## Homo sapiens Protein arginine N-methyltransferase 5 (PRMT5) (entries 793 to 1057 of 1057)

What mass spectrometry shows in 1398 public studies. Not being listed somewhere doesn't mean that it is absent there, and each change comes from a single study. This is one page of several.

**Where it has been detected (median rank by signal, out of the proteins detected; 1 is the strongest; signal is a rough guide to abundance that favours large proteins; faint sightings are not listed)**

temporal lobe [rank 2200 of 3800 (1 study)]
parietal cortex [rank 2200 of 3700 (1 study)]
mammary xenograft tumor (Homo sapiens with Mus musculus) [rank 3300 of 8100 (1 study)]
jejunal enterocytes [rank 2900 of 6200 (1 study)]
soleus muscle [rank 2600 of 4700 (2 studies, 1200 to 3900)]
bile duct [rank 2600 of 4600 (1 study)]
ileum [rank 2300 of 3500 (1 study)]
skeletal muscle myotubes [rank 2500 of 3600 (1 study)]
kidney tubules [rank 3000 of 5000 (1 study)]
intracellular in epithelial cells (Pseudomonas aeruginosa with Homo sapiens) [rank 2800 of 4200 (1 study)]

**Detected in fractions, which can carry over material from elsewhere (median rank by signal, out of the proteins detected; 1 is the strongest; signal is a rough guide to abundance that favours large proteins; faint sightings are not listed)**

red blood cells, membranes [rank 160 of 1100 (1 study)]
HEK293 cells, cytosol [rank 280 of 3500 (1 study)]
DiFi cells, extracellular nanoparticles [rank 190 of 1300 (1 study)]
angular gyrus, sarkosyl-insoluble fraction [rank 450 of 7500 (1 study)]
MDA-MB-231 cells, sheddome supernatant [rank 260 of 2100 (1 study)]
SiHa cells, cytoplasm [rank 260 of 2200 (1 study)]
HEK293 cells, culture medium [rank 310 of 2500 (1 study)]
HEK293T cells, extracellular vesicles [rank 290 of 2100 (2 studies, 280 to 290)]
K562 cells, NP-40-soluble fraction [rank 460 of 5400 (1 study)]
fibroblasts, cytosol [rank 490 of 6100 (1 study)]
MHCCLM3 cells, extracellular vesicles [rank 250 of 1500 (1 study)]
HEK293F cells, cytoplasm [rank 490 of 5700 (1 study)]
MIHA cells, extracellular vesicles [rank 280 of 1800 (1 study)]
retina, lysis buffer extract [rank 440 of 4400 (1 study)]
HEK293 cells, soluble fraction [rank 440 of 4300 (1 study)]
fibroblasts, cytosol (Homo sapiens with Murine respirovirus) [rank 520 of 5900 (1 study)]
HCT116 cells, cytoplasm [rank 370 of 3000 (2 studies, 320 to 420)]
Expi293F cells, extracellular vesicles [rank 370 of 2900 (1 study)]
MHCC97L cells, extracellular vesicles [rank 290 of 1500 (1 study)]
kidney organoids, extracellular matrix [rank 450 of 3500 (1 study)]
naive pluripotent stem cells, chromatin [rank 580 of 5600 (1 study)]
Brodmann area 39 cortex, sarkosyl-insoluble fraction [rank 280 of 1200 (1 study)]
HEK293T cells, microsomes [rank 640 of 6400 (1 study)]
SUIT-2 cells, culture medium [rank 360 of 1900 (1 study)]
MDA-MB-231 cells, extracellular vesicles [rank 380 of 1900 (1 study)]
SK-OV-3 cells, extracellular vesicles [rank 300 of 1200 (1 study)]
foreskin fibroblasts, cytoplasm [rank 670 of 5900 (1 study)]
brain microvascular endothelial cells, extracellular vesicles [rank 350 of 1500 (1 study)]
Huh7 cells, cytoplasm [rank 670 of 5700 (1 study)]
HEK293F cells, cytosol [rank 490 of 2900 (1 study)]
MDA-MB-231 cells, culture medium [rank 480 of 2800 (2 studies, 480 to 490)]
MEG-01 cells, secretome [rank 440 of 2300 (1 study)]
HEK293T cells, gel filtration complex fractions [rank 360 of 1500 (1 study)]
HEK293T cells, FUS droplets [rank 450 of 2400 (1 study)]
MCF-7 cells, extracellular vesicles [rank 450 of 2300 (2 studies, 350 to 540)]
Jurkat cells, extracellular vesicles [rank 520 of 3100 (2 studies, 430 to 610)]
rhabdomyosarcoma cells, membranes [rank 640 of 4500 (1 study)]
LAPC-4 cells, extracellular vesicles [rank 740 of 5600 (1 study)]
keratinocytes, integrin adhesion complexes [rank 420 of 1500 (1 study)]
lung cancer cell lines, culture medium [rank 710 of 4100 (1 study)]
LNCaP cells, extracellular vesicles [rank 690 of 3800 (1 study)]
T128 cells, cell surface [rank 590 of 2800 (1 study)]
K562 cells, lysosomal insoluble fraction [rank 670 of 3600 (1 study)]
SH-SY5Y cells, extracellular neuromelanin-like granules [rank 490 of 1900 (1 study)]
HEK293T cells, culture medium [rank 460 of 1600 (1 study)]
HBEC34-KT cells, culture medium [rank 830 of 5000 (1 study)]
BLaER1 cells, chromatin [rank 810 of 4800 (1 study)]
iPSC-derived cortical neurons, insoluble fraction [rank 670 of 3200 (1 study)]
HEK293 cells, nucleoplasm [rank 750 of 4000 (1 study)]
cerebral cortex, synaptoneurosomes [rank 880 of 5400 (1 study)]
fetal cortex cerebroids, insoluble extracellular matrix fraction [rank 600 of 2500 (1 study)]
C-33 A cells, cytoplasm [rank 580 of 2300 (1 study)]
HCT116 cells, extracellular vesicles [rank 520 of 1800 (1 study)]
MDS-L cells, nucleus [rank 590 of 2400 (1 study)]
KM12L4a cells, culture medium [rank 640 of 2700 (1 study)]
pancreatic cancer cell lines, culture medium [rank 780 of 4100 (1 study)]
MOLM-14 cells, extracellular vesicles [rank 660 of 2800 (1 study)]
U937 cells, culture medium [rank 580 of 2100 (1 study)]
RKO cells, culture medium [rank 610 of 2200 (1 study)]
BEAS-2B cells, cytoplasm [rank 800 of 3800 (1 study)]
virions (Zaire ebolavirus with Homo sapiens) [rank 760 of 3300 (1 study)]
breast adipose tissue, extracellular vesicles [rank 630 of 2300 (1 study)]
MDA-MB-468 cells, culture medium [rank 660 of 2400 (1 study)]
HIPEC cells, extracellular vesicles (Homo sapiens with Human betaherpesvirus 5) [rank 670 of 2300 (1 study)]
apoptotic bodies, extracellular vesicles [rank 660 of 2200 (1 study)]
HCT116 cells, culture medium [rank 680 of 2400 (1 study)]
retina, RIPA buffer extract [rank 950 of 4600 (1 study)]
IMR-90 cells, soluble fraction [rank 1200 of 7100 (1 study)]
glioblastoma cells, culture medium [rank 680 of 2300 (1 study)]
MDA-MB-231 cells, cytosol [rank 1000 of 4200 (1 study)]
U2OS cells, nucleus [rank 890 of 3100 (1 study)]
colorectal cancer cell lines, culture medium [rank 1000 of 4100 (1 study)]
HCT116 cells, nucleus [rank 960 of 3500 (1 study)]
PC-3 cells, extracellular vesicles [rank 980 of 3600 (1 study)]
pancreatic cancer cell lines, cell surface [rank 1000 of 3600 (1 study)]
U2OS cells, mitochondria-enriched membranes [rank 1000 of 3900 (1 study)]
cancer-associated fibroblasts, culture medium [rank 1100 of 4100 (1 study)]
iPSC-derived cardiac fibroblast matrix, decellularized extracellular matrix [rank 1300 of 5700 (1 study)]
A549 cells, late endosomes (Homo sapiens with Influenza A virus) [rank 1500 of 7200 (1 study)]
kidney organoids, cellular fraction [rank 1100 of 4100 (1 study)]
spinal cord, synaptoneurosomes [rank 1300 of 5500 (1 study)]
colorectal cancer organoids, culture medium [rank 1100 of 3700 (1 study)]
vascular smooth muscle cells, extracellular vesicles [rank 1100 of 3900 (1 study)]
LS1034 cells, culture medium [rank 1400 of 5700 (1 study)]
SW480 cells, culture medium [rank 1500 of 5100 (1 study)]
HEK293F cells, nucleus [rank 1500 of 5100 (1 study)]
NGP cells, plasma membrane [rank 1600 of 5500 (1 study)]
A549 cells, early endosomes (Homo sapiens with Influenza A virus) [rank 2000 of 7400 (1 study)]
engineered vascular tissue, soluble extract [rank 2100 of 8100 (1 study)]

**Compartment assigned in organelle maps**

cytosol [U2OS cells, HEK293 cells, THP-1 cells, A549 cells]
cytosol, including cytoskeleton [HCC827 cells, NCI-H322 cells]

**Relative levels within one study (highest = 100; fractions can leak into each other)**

HCC1937 cells 100, SK-BR-3 cells 88, HCC1954 cells 85, LCC2 cells 84, down to HCC1187 cells 52
RKO cells 100, induced pluripotent stem cells 84, HT-29 cells 46
SIG-M5 cells 100, RS4;11 cells 89, HL-60 cells 82, UT-7 cells 82, down to SKM-1 cells 46
COR-L24 cells 100, KYSE-270 cells 69, SU.86.86 cells 55, TT cells 48
2102Ep cells 100, embryonic stem cells 79, foreskin fibroblasts 49
MKN cells 100, NUGC cells 90, HFE cells 36
HCT116 cells 100, U2OS cells 99, HEK293T cells 98, RPE1 cells 55
HepG2 cells 100, HLE cells 98, HLF cells 96, HuH-1 cells 87, down to PLC/PRF/5 cells 27
K562 cells 100, Jurkat cells 83, NCI-H1975 cells 66, LPS141 cells 61, down to SK-MEL-147 cells 46
MIA PaCa-2 cells 100, HPAC cells 69, PANC-1 cells 68, SW1990 cells 61, down to Panc 10.05 cells 42
GIN28 cells membranes 100, GIN8 cells membranes 60, astrocytes membranes 52, GIN31 cells membranes 32
JHOC-5 cells 100, IGROV1 cells 78, ES-2 cells 76, KURAMOCHI cells 71, down to SK-OV-3 cells 43
red blood cells 100, reticulocytes 64, bone marrow reticulocytes 28
fractions of neural stem cells: cytosol 100, whole 85, nucleus 29

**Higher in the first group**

PeS-9 (4 µM, 48 h) vs DMSO vehicle, in human 22Rv1 prostate cancer cells: 1.9x (n=3)
actinomycin D + nutlin-3a vs untreated, in human A549 lung carcinoma cells (lysate): 1.8x (n=3)
EBV infection (2 days) vs uninfected, in primary B cells isolated from human peripheral blood and cultured: 1.4x (n=3)
EBV infection (4 days) vs uninfected, in primary B cells isolated from human peripheral blood and cultured: 1.5x (n=3)
SARS-CoV-2 infection (24 h) vs mock, in human Calu-3 cells: 1.6x (n=3)
AIFM1 knockout vs wild type, in AIFM1 complex size-exclusion fractions (100-200 kDa) of lysates from human HEK293T cells: 1.5x (n=4)
MG132 vs DMSO in cysteine-free medium, in human HEK293T cells: 2.2x (n=4)
HNF4A DNA-binding domain deletion vs wild type, at day 9, in hepatic progenitor cells (day 9 of differentiation) derived from human embryonic stem cells: 1.5x (n=4)
HNF4A DNA-binding domain deletion vs wild type, at day 16, in immature hepatocytes (day 16 of differentiation) derived from human embryonic stem cells: 2.3x (n=4)
iPSC 201B7 vs parental dermal fibroblasts, in human induced pluripotent stem cells 201B7 vs human dermal fibroblasts HDF1388 in culture: 2.2x (n=3)
chronic BRAF-inhibitor resistant vs parental, both DMSO-treated, in human K029A melanoma cells: 1.6x (n=3)
ATP6V1E1 knockdown vs non-targeting control, in lysosomes isolated by Lyso-IP from human K562 CRISPRi cells (total lysosomal extract): 1.7x (n=3)
stimulation (anti-CD3/CD28, IL-12, IL-18, 18 h) vs IL-2 only, in IL-2 expanded human MAIT cells isolated from blood and cultured: 1.5x (n=4)
palbociclib (7 days) vs DMSO, in serum-free culture medium of human MDA-MB-231 breast cancer cells: 1.3x (n=3)
100 nM crenolanib vs DMSO control, in extracellular vesicles secreted by human MOLM-14 acute myeloid leukemia cells: 1.4x (n=3)
10 nM crenolanib plus 50 nM HPI-1 vs DMSO control, in extracellular vesicles secreted by human MOLM-14 acute myeloid leukemia cells: 1.4x (n=3)
day 10 vs day 1 of differentiation, without IGF1, in primary human myotubes differentiated in culture from skeletal muscle myoblasts in serum-free medium: 1.6x (n=4)
day 10 vs day 1 of differentiation, with IGF1, in primary human myotubes differentiated in culture from skeletal muscle myoblasts in serum-free medium: 2.1x (n=4)
erythrocytes vs circulating reticulocytes, in human erythrocytes isolated from peripheral blood vs human circulating reticulocytes isolated from peripheral blood: 1.6x (n=4)
enlarged cells vs contact-inhibited cells, both in palbociclib for 6 days, in human RPE1 cells arrested in G1 with palbociclib: 1.3x (n=3)
2 days after wounding vs 1 day after wounding, in full-thickness skin biopsies from leg wounds of healthy older adults: 1.5x (n=14)
chronic vs acute stimulation at day 8, in in vitro stimulated primary human T cells: 1.9x (n=3)
TNF plus cycloheximide (24 h) vs before treatment, in culture supernatant of human THP-1 cells: 1.9x (n=4)
reconditioning with whole blood vs decellularized, in tissue-engineered human veins: 1.7x (n=15)
etoposide-resistant WERI-ETOR vs parental WERI-RB1, in human WERI-RB1 retinoblastoma cells: 1.6x (n=5)

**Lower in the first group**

ARDS vs healthy control, in sorted CD14++CD16- classical blood monocytes of adults: 2.1x (n=4)
bone marrow (immature) reticulocytes vs circulating reticulocytes, in human bone marrow reticulocytes vs human circulating reticulocytes isolated from peripheral blood: 2.2x (n=4)
cortical organoids (IDMA medium) vs undifferentiated iPSCs, in 10-week cortical organoids differentiated from human induced pluripotent stem cells vs human induced pluripotent stem cells (UCLiOO017-A-1 line): 1.6x (n=3)
gefitinib-resistant HCC827/GR vs parental HCC827, in human HCC827 lung adenocarcinoma cells: 1.5x (n=3)
CSC-enriched spheroids in serum-free 3D culture vs adherent parental cells in serum-containing medium, in human HCT116 colorectal cancer cells: 2.3x (n=3)
MRPS27 knockout vs wild type, in human HEK293 cells: 1.8x (n=4)
day 12 of hepatogenic differentiation vs day 0 undifferentiated, in human induced pluripotent stem cells undergoing hepatogenic differentiation: 2.9x (n=4)
day 12 of HC3X differentiation vs day 0 undifferentiated, in human induced pluripotent stem cells undergoing hepatogenic differentiation: 4.4x (n=4)
day 20 of HC3X differentiation vs day 0 undifferentiated, in human induced pluripotent stem cells undergoing hepatogenic differentiation: 5.3x (n=4)
MG132 (from 2 h after infection) vs no MG132, in vaccinia virus infection at 12 h, in human HFFF-TERT fibroblasts: 1.3x (n=3)
narciclasine (24 h) vs DMSO, in human HMC3 microglial cells: 1.9x (n=3)
Torin2 (24 h) vs DMSO, in human HMC3 microglial cells: 1.8x (n=3)
PHLDA1 silencing vs control shRNA, in human IMR-32 neuroblastoma cells stably transduced with shRNA lentivirus: 1.5x (n=5)
induced hepatocytes vs iPSCs, both control, in induced hepatocytes differentiated from human iPSCs in culture vs human induced pluripotent stem cells: 2.3x (n=5)
Ngn2-induced neurons (18 days) vs hiPSCs, in human hiPSC-derived Ngn2-induced neurons vs human hiPSCs: 2.2x (n=2)
day 1 vs day 0 of neuronal differentiation, in H9 human embryonic stem cells differentiating into induced neurons by NGN2 induction: 1.4x (n=2)
day 2 vs day 0 of neuronal differentiation, in H9 human embryonic stem cells differentiating into induced neurons by NGN2 induction: 1.6x (n=2)
day 4 vs day 0 of neuronal differentiation, in H9 human embryonic stem cells differentiating into induced neurons by NGN2 induction: 1.5x (n=2)
day 6 vs day 0 of neuronal differentiation, in H9 human embryonic stem cells differentiating into induced neurons by NGN2 induction: 1.6x (n=2); this study has 3 more such comparisons
9 days of differentiation vs undifferentiated iPSCs, in human iPSC-derived NGN2-induced glial-free excitatory neurons (igNeurons) differentiated from iPSCs: 1.9x (n=3)
day 40 neurons vs undifferentiated iPSCs, in human iPSC-derived NGN2-induced glial-free excitatory neurons (igNeurons) differentiated from iPSCs: 2.5x (n=3)
day 17 of differentiation vs day 0, in human induced pluripotent stem cells differentiated into keratinocytes in culture: 1.8x (n=5)
day 7 of neuronal differentiation vs undifferentiated iPSCs, in human KOLF2.1J iPSCs differentiated into neurons in culture: 2.3x (n=5)
day 10 of neuronal differentiation vs undifferentiated iPSCs, in human KOLF2.1J iPSCs differentiated into neurons in culture: 2x (n=5)
day 14 of neuronal differentiation vs undifferentiated iPSCs, in human KOLF2.1J iPSCs differentiated into neurons in culture: 1.9x (n=5)
day 21 of neuronal differentiation vs undifferentiated iPSCs, in human KOLF2.1J iPSCs differentiated into neurons in culture: 1.7x (n=5)
day 28 of neuronal differentiation vs undifferentiated iPSCs, in human KOLF2.1J iPSCs differentiated into neurons in culture: 1.6x (n=5)
day 5 vs day 3 of doxycycline-induced NGN3 differentiation, in human NGN3-inducible iPSC-derived neurons (NGN3m line) differentiated in culture: 1.6x (n=3)
day 7 of differentiation vs day 0 iPSCs, in human Ff-I01 iPSCs differentiated into hepatocyte-like cells in 2D culture: 2x (n=3)
day 9 of differentiation vs day 0 iPSCs, in human Ff-I01 iPSCs differentiated into hepatocyte-like cells in 2D culture: 1.7x (n=3)
day 11 of differentiation vs day 0 iPSCs, in human Ff-I01 iPSCs differentiated into hepatocyte-like cells in 2D culture: 2.6x (n=3)
day 13 of differentiation vs day 0 iPSCs, in human Ff-I01 iPSCs differentiated into hepatocyte-like cells in 2D culture: 3.5x (n=3); this study has 2 more such comparisons
PMA vs untreated, in SNORD127-inactivated cells, in human K562 cells with SNORD127 gene inactivated: 1.5x (n=3)
differentiation day 3 (72 h) vs proliferating myoblasts (day -1), in immortalized human KM155C25 skeletal muscle satellite cells: 1.4x (n=3)
differentiation day 4 (96 h) vs proliferating myoblasts (day -1), in immortalized human KM155C25 skeletal muscle satellite cells: 1.6x (n=3)
MDA-MB-231 triple-negative breast cancer cells vs non-tumorigenic MCF-10A cells, in human MDA-MB-231 breast cancer cells vs human MCF-10A breast epithelial cells: 1.5x (n=9)
radioresistant vs parental (radiosensitive), in human MDA-MB-231 triple-negative breast cancer cells: 1.6x (n=3)
wild-type COX4I1 cDNA vs empty vector, in mitochondria isolated from COX4I1-knockout human MOLM-13 leukemia cells: 1.3x (n=3)
500 nM brequinar (7 days) vs DMSO, in human PaTu-8902 pancreatic cancer cells: 1.4x (n=3)
long-term zinc treatment vs untreated, in human PC-3 prostate cancer cells: 1.6x (n=3)
PC3 prostate cancer cells vs benign RWPE-1 cells, both in MEM, in human PC3 prostate cancer cells vs human RWPE-1 benign prostate epithelial cells: 1.5x (n=3)
day 8 vs day 0 of neuronal induction, 2D culture, in human ReNcell neural stem cells differentiated into neurons: 1.3x (n=2)
differentiated vs undifferentiated, wild type, in human SH-SY5Y neuroblastoma cells: 1.6x (n=3)
retinoic acid in 10% FBS for 6 days vs undifferentiated, in human SH-SY5Y neuroblastoma cells: 1.6x (n=3)
retinoic acid then retinoic acid plus TPA in 10% FBS for 6 days vs undifferentiated, in human SH-SY5Y neuroblastoma cells: 1.5x (n=3)
FB23-2 (8 µM, 24 h) vs DMSO, in patient-derived SU-DIPGXIII diffuse midline glioma cells: 3.9x (n=3)
oxaliplatin vs untreated, both with OGT knockdown, in human SW620 colorectal cancer cells: 1.6x (n=3)

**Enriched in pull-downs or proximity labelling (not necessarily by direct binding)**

V5-CT45 pull-down vs V5 alone, in anti-V5 pull-downs from human COV318 ovarian cancer cells: 36x (n=3)
full-length MKLP2-GFP pull-down vs GFP alone, in GFP pull-downs from human cells: 3.6x (n=3)
IL-12alpha co-IP vs empty vector, both UV-irradiated, in co-immunoprecipitates from transfected human cells: 4.2x (n=3)
IL-23alpha co-IP vs empty vector, both UV-irradiated, in co-immunoprecipitates from transfected human cells: 4.2x (n=3)
NDUFAF5-HA pull-down vs mock, in anti-HA pull-downs from cultured human cells: quantified only in NDUFAF5-HA (n=5)
Sid bait pull-down vs resin without bait, untreated cells, in Sid-bait resin pull-downs from human cultured cells: 3.3x (n=3)
Sid bait pull-down vs resin without bait, monensin-treated cells, in Sid-bait resin pull-downs from human cultured cells: 4x (n=3)
RAF1 catalytic domain-TurboID vs GFP-TurboID, both in full medium, in streptavidin pull-downs of biotinylated proteins from human cells with doxycycline-inducible TurboID fusions: 2.2x (n=3)
RAF1 catalytic domain-TurboID vs GFP-TurboID, both serum starved for 20 h, in streptavidin pull-downs of biotinylated proteins from human cells with doxycycline-inducible TurboID fusions: 2.2x (n=3)
RAF1 catalytic domain-TurboID vs GFP-TurboID, both amino acid starved for 30 min, in streptavidin pull-downs of biotinylated proteins from human cells with doxycycline-inducible TurboID fusions: 2.1x (n=3)
SNCA(DM)-EGFP-NES pull-down vs EGFP-NES alone, in anti-GFP pull-downs from human cultured cells: quantified only in SNCA-NES (n=3)
BirA-ADAR1 p110 vs BirA-GFP, untreated, in BioID proximity-labeling pull-downs from human Flp-In T-REx 293 cells: quantified only in p110 untreated (n=3)
BirA-ADAR1 p110 vs BirA-GFP, both interferon alpha 2a treated, in BioID proximity-labeling pull-downs from human Flp-In T-REx 293 cells: quantified only in p110 IFN (n=3)
BirA-ADAR1 p110 EAA mutant vs BirA-GFP, untreated, in BioID proximity-labeling pull-downs from human Flp-In T-REx 293 cells: quantified only in p110 EAA untreated (n=3)
BirA-ADAR1 p110 EAA mutant vs BirA-GFP, both interferon alpha 2a treated, in BioID proximity-labeling pull-downs from human Flp-In T-REx 293 cells: quantified only in p110 EAA IFN (n=3)
One-STrEP-LGP2 pull-down vs One-STrEP-Cherry pull-down, in Strep-tag pull-downs from human HEK293 cells: quantified only in LGP2 bait (n=3)
wild-type FUBI-eS30-StHA pull-down vs HASt-GFP pull-down, in StrepTactin pull-downs from human HEK293 Flp-In T-REx cells: quantified only in FUBI-eS30 WT (n=3)
G73,74A FUBI-eS30-StHA pull-down vs HASt-GFP pull-down, in StrepTactin pull-downs from human HEK293 Flp-In T-REx cells: quantified only in G73,74A mutant (n=3)
G74V FUBI-eS30-StHA pull-down vs HASt-GFP pull-down, in StrepTactin pull-downs from human HEK293 Flp-In T-REx cells: quantified only in G74V mutant (n=3)
EHMT2-BirA*Flag pull-down vs BirA*Flag alone, in streptavidin pull-downs from human HEK293 cells: 6.4x (n=3)
APEX-ABCC4 vs knockout cells without APEX construct, DMSO-treated, in streptavidin pull-downs of APEX-ABCC4 proximity labeling in ABCC4-knockout HEK293 cells: quantified only in ABCC4 DMSO (n=2)
alkyne probe ABP865 pull-down vs DMSO, in streptavidin pull-downs of probe-labelled HEK293 cell lysate: 2.2x (n=3)
eGFP-FAN1 pull-down vs parental cells without GFP-FAN1, in GFP-Trap pull-downs from nuclear-enriched extracts of human HEK293 Flp-In T-REx cells: 43x (n=4)
anti-CCT3 IP vs mock IgG IP, cytoplasmic fraction, in pull-downs from the cytoplasmic fraction of DSP-crosslinked human HEK293-F cells: 2.1x (n=4)
BmTyr with Cu labeling vs untransfected, in human HEK293T cells, nucleus proximity-labeling samples: quantified only in BmTyr Cu (n=3)
wild-type eGFP-FUS co-IP vs FLAG-eGFP control co-IP, in anti-GFP co-IPs from human HEK293T cells expressing eGFP-tagged proteins: 9.7x (n=3)
APEX2-SEC16A vs APEX2 alone, in TECPR2 mutant cells, in human 293T cells expressing APEX2 alone or APEX2-tagged ER exit site components: 2.8x (n=4)
HA-NS1 (F103/M106, G184) pull-down vs untransfected control, in anti-HA pull-downs from human HEK293T cells: 7x (n=4)
alk-16 labelling vs DMSO, both hydroxylamine eluted, in click chemistry streptavidin pull-downs (hydroxylamine eluted) from human HEK293T cells: 2.9x (n=3)
G4PID pull-down vs miniTurbo alone, in streptavidin pull-downs from human HEK293T cells expressing miniTurbo: quantified only in G4PID (n=3)
HA-FBXO31(ΔF-box, D334N) pull-down vs no-bait control, untreated cells, in anti-HA pull-downs from FBXO31-knockout human HEK293T cells expressing HA-FBXO31(ΔF-box, D334N) vs FBXO31-knockout human HEK293T cells without HA-tagged bait, anti-HA pull-downs: 6.7x (n=3)
HA-PRRC2B long pull-down vs HA-mCherry control, in anti-HA pull-downs from human HEK293T cells transiently expressing HA-tagged proteins: 5.5x (n=4)
AKAP2 pull-down vs empty vector pull-down, in Strep-Tactin pull-downs from human HEK293T cells: 5.7x (n=3)
RPS18-9xFLAG pull-down vs parental HEK293T pull-down, in anti-FLAG pull-downs from human HEK293T cells: 2.3x (n=4)
BBS4-GFP pull-down vs GFP alone, in anti-GFP pull-downs from human HEK293T cells transfected with GFP constructs: quantified only in BBS4 bait (n=4)
BBS6-GFP pull-down vs GFP alone, in anti-GFP pull-downs from human HEK293T cells transfected with GFP constructs: quantified only in BBS6 bait (n=4)
anti-TOPBP1 pull-down vs control IgG pull-down, in anti-TOPBP1 or control IgG pull-downs from human HEK293TN cells: quantified only in TOPBP1 IP (n=9)
GFP-SNRPD2 pull-down vs GFP alone, in anti-GFP pull-downs from human Hs578T breast cancer cells expressing GFP-tagged bait vs anti-GFP pull-downs from human Hs578T breast cancer cells expressing GFP: 52x (n=4)
CDK5RAP2 pull-down vs no-antibody control, DMSO-treated, in centrosome-bait immunoprecipitates from iPSC-derived human neural stem cells (day 15): quantified only in CDK5RAP2 DMSO (n=4)
FLAG-GFP PPP2R1A pull-down vs FLAG-GFP alone, in FLAG-GFP tandem affinity purifications from human MCF10A cells: quantified only in MCF10A PPP2R1A (n=3)
FLAG-GFP PPP2R1A pull-down vs FLAG-GFP alone, in FLAG-GFP tandem affinity purifications from human MDA-MB-231 cells: quantified only in MDA PPP2R1A (n=3)
HA-AURORA A pull-down vs empty vector control, in anti-HA immunoprecipitates from thymidine-synchronized S-phase human MV4-11 cells: quantified only in AURKA bait (n=2)
HA-AURORA A pull-down vs empty vector control, both with RNase treatment, in anti-HA immunoprecipitates from thymidine-synchronized S-phase human MV4-11 cells: quantified only in AURKA bait +RNase (n=2)
V5-CT45 pull-down vs V5 alone, in anti-V5 pull-downs from human OVCAR5 ovarian cancer cells: 39x (n=3)
surface-biotinylated capture vs control capture, hypoxia, in streptavidin pull-downs from human U87MG glioma cells: quantified only in Surface hypoxia (n=3)

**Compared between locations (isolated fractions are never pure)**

embryonal carcinoma cells vs foreskin fibroblasts, in Homo sapiens: 2.1x higher (n=3)
late vs early endosomes, infected without amphotericin B, in Homo sapiens A549 cells: 1.6x higher (n=3)
density fraction 7 (mitochondria-enriched EVs) vs fraction 4 (endo-lysosomal-enriched EVs), in extracellular vesicles isolated by density gradient from postmortem brain tissue of individuals with Alzheimer's disease: 1.5x lower (n=8)
density fraction 8 vs fraction 1, in extracellular vesicles isolated by density gradient from postmortem brain tissue of individuals with Alzheimer's disease: 2.9x lower (n=5)
nucleus vs cytosol, resting cells, in Homo sapiens CD4+ T cells: 3.3x lower (n=3)
membrane/organelle fraction vs cytosol, resting cells, in Homo sapiens CD4+ T cells: 2.6x lower (n=3)
nucleus vs cytoplasm in mock-infected cells, in Homo sapiens cultured cells: 5.9x lower (n=4)
supermeres vs extracellular vesicle pellet, 2D culture, in conditioned medium of human DiFi colorectal cancer cells: 11x lower (n=3)
supermeres vs extracellular vesicle pellet, 3D culture, in conditioned medium of human DiFi colorectal cancer cells: 9.3x lower (n=3)
embryonic stem cells vs foreskin fibroblasts, in Homo sapiens: 1.6x higher (n=3)
fibroblasts vs embryonic stem cells, in Homo sapiens: 1.6x lower (n=3)
fibroblastic foci vs IPF alveoli, in laser-capture microdissected formalin-fixed lung tissue from humans: 3.6x lower (n=12)
foreskin fibroblasts vs HS980 embryonic stem cells, in Homo sapiens: 1.4x lower (n=3)
nuclear vs cytoplasmic fraction, mock-infected, in Homo sapiens foreskin fibroblasts: 2.5x lower (n=3)
nuclear fraction vs cytoplasmic fraction, in Homo sapiens HEK293F cells: 3.4x lower (n=4)
HepG2 cells vs PH5CH hepatocytes, in Homo sapiens: 2.3x higher (n=3)
HLE cells vs PH5CH hepatocytes, in Homo sapiens: 2.3x higher (n=3)
HT-29 cells vs iPSCs, in Homo sapiens: 1.7x lower (n=3)
Huh-7 Lunet hepatoma cells vs HEK293 cells, in Homo sapiens: 3.9x lower (n=4)
HUVECs vs iPSCs, in Homo sapiens: 1.6x lower (n=3)
hiPS cells vs HEK293 cells, both carrying inducible KRAB-dCas9, in Homo sapiens: 1.6x lower (n=3)
KURAMOCHI vs NIHOVCAR3 cells, in Homo sapiens: 1.6x higher (n=6)
nucleus vs whole cell input, in human neural stem cells: 2.6x lower (n=4)
nucleus vs cytosol, in human neural stem cells: 3.2x lower (n=4)
stroma vs tumor epithelium, in Homo sapiens: 1.6x lower (n=15)
PC3 vs 22RV1 cells, both vehicle controls in full medium, in Homo sapiens: 2.9x higher (n=2)
regulatory T cells vs conventional CD4+ T cells, in Homo sapiens: 1.5x lower (n=3)
skull vs pelvis, in Homo sapiens: 1.5x higher (n=15)
small extracellular vesicles vs cell lysate, in human SW480 colorectal cancer cells: 2.4x lower (n=3)
large extracellular vesicles vs cell lysate, in human SW480 colorectal cancer cells: 2.1x lower (n=3)
small extracellular vesicles vs cell lysate, in human SW620 colorectal cancer cells: 2.8x lower (n=3)

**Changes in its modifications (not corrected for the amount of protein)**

K241 ubiquitylation (GlyGly on lysine) (O14744): atrial fibrillation vs sinus rhythm, in left atrial appendage tissue of patients undergoing cardiac valve surgery: 1.5x lower (n=3)